== Competition of Navtemadlin probe 1 labelling by excess Navtemadlin in human SJSA-1 cells ==

Navtemadlin binds MDM2 and blocks its interaction with p53. SJSA-1 osteosarcoma cells were labelled in live culture with a photoactivatable, clickable Navtemadlin probe, either alone or together with an excess of unmodified Navtemadlin, before UV crosslinking and enrichment of probe-tagged proteins on Neutravidin. Proteins whose labelling drops when the parent drug competes are likely to share its binding site. Because Navtemadlin itself raises MDM2 levels, treatments were set up so that cellular MDM2 was similar in both arms.

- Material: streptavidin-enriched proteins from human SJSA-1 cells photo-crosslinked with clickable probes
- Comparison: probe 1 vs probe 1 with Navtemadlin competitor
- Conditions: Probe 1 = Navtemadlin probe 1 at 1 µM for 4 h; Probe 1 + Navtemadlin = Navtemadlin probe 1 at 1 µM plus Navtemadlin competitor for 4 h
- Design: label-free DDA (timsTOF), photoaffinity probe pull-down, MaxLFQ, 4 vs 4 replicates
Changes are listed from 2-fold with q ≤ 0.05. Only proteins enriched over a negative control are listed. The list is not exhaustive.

Of 1279 proteins compared, 1 was higher and none lower in “Probe 1” than in “Probe 1 + Navtemadlin”.

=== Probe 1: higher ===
- MDM2 | 3.6-fold, 4/4 agree

MDM2 is the one protein whose labelling is clearly reduced by the competing drug. It falls to roughly the level seen without any probe, while the many membrane proteins labelled nonspecifically by the probe are unaffected.